**Caenorhabditis elegans C53H9.2 Large subunit GTPase 1 homolog [O01826]**

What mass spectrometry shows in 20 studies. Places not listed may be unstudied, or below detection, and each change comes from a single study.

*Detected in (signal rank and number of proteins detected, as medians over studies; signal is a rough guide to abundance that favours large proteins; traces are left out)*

- gonad [no. 760 of 2500 (1 study)]
- whole animal [no. 1200 of 5000 (3 studies, 840 to 1400)]
- whole body [no. 1700 of 5100 (4 studies, 1200 to 2500)]
- whole organism [no. 1600 of 4500 (5 studies, 1100 to 2100)]
- larva [no. 1600 of 3300 (1 study)]
- young adult [no. 2000 of 5200 (2 studies, 1600 to 2300)]

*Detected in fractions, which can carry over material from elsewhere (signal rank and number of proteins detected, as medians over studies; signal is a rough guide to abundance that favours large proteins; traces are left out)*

- whole animal, insoluble fraction [no. 1100 of 3900 (1 study)]

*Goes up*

- single whole adult Caenorhabditis elegans worms | adult day 10 vs adult day 1 | 2× (n=10)
- single whole adult Caenorhabditis elegans worms | adult day 5 vs adult day 1 | 1.6× (n=11)
- whole daf-2(e1370) mutant Caenorhabditis elegans larvae | L3 larvae (exiting dauer) vs dauer larvae | 11× (n=3)
- insoluble fraction of lysate from non-synchronized hsp-17 deletion Caenorhabditis elegans heated at 37 °C | added Hsp16.2 vs no added chaperone | 6.7× (n=4)
- insoluble fraction of lysate from non-synchronized hsp-17 deletion Caenorhabditis elegans heated at 37 °C | added Sip1 vs no added chaperone | 2.6× (n=4)

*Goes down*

- whole L1 larvae of Caenorhabditis elegans (wild type N2) | UV-B (60 mJ/cm2, 6 h) vs mock treatment | 1.6× (n=5)

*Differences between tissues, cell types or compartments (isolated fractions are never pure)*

- Caenorhabditis elegans | gonad vs intestine, single-worm tissue | 20× higher (n=6)
- Caenorhabditis elegans | gonad vs intestine, tissue pooled from five worms | 2.4× higher (n=4)
- Caenorhabditis elegans | gonad vs intestine | 29× higher (n=3)